Title: Methyl-accepting chemotaxis sensory transducer (ZMO0085) in Zymomonas mobilis

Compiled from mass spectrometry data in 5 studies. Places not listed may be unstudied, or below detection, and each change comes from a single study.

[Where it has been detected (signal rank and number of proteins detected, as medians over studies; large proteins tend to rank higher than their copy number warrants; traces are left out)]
* cultured cells — no. 840 of 1500 (3 studies, 760 to 1100)

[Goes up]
* oxygen exposure for 15 min vs anaerobic time zero [Zymomonas mobilis ZM4 cultures in minimal glucose medium]: 1.8-fold (n=3)
* oxygen exposure for 30 min vs anaerobic time zero [Zymomonas mobilis ZM4 cultures in minimal glucose medium]: 2.9-fold (n=3)
* oxygen exposure for 60 min vs anaerobic time zero [Zymomonas mobilis ZM4 cultures in minimal glucose medium]: 3.9-fold (n=3)
* oxygen exposure for 120 min vs anaerobic time zero [Zymomonas mobilis ZM4 cultures in minimal glucose medium]: 4.7-fold (n=3)
* cellobiose-adapted growth vs glucose growth [cell pellets of Zymomonas mobilis ZM4 expressing Caulobacter crescentus glycosyl hydrolase GH3]: 1.6-fold (n=3)
* cellobiose-adapted growth vs glucose growth [extracellular fraction (culture supernatant) of Zymomonas mobilis ZM4 expressing Caulobacter crescentus glycosyl hydrolase GH3]: 1.6-fold (n=3)
* aerobic vs anaerobic growth, rich medium, growth phase [Zymomonas mobilis ZM4 cells grown in rich medium with glucose]: 3.9-fold (n=3)
* aerobic vs anaerobic growth, rich medium, stationary phase [Zymomonas mobilis ZM4 cells grown in rich medium with glucose]: 3.9-fold (n=3)
* 0.3 M ethanol vs untreated minimal medium [Zymomonas mobilis ZM4 cultures grown anaerobically]: 2-fold (n=3)
* 0.6 M ethanol vs untreated minimal medium [Zymomonas mobilis ZM4 cultures grown anaerobically]: 3-fold (n=3)
* 0.8 M ethanol vs untreated minimal medium [Zymomonas mobilis ZM4 cultures grown anaerobically]: 3-fold (n=3)
* 0.1 M isobutanol vs untreated minimal medium [Zymomonas mobilis ZM4 cultures grown anaerobically]: 1.9-fold (n=4)
* 0.15 M isobutanol vs untreated minimal medium [Zymomonas mobilis ZM4 cultures grown anaerobically]: 2.1-fold (n=4)

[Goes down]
* 50% hydrolysate vs minimal medium [Zymomonas mobilis ZM4 cultures grown anaerobically]: 1.7-fold (n=3)
* 100% hydrolysate vs minimal medium [Zymomonas mobilis ZM4 cultures grown anaerobically]: 2.3-fold (n=3)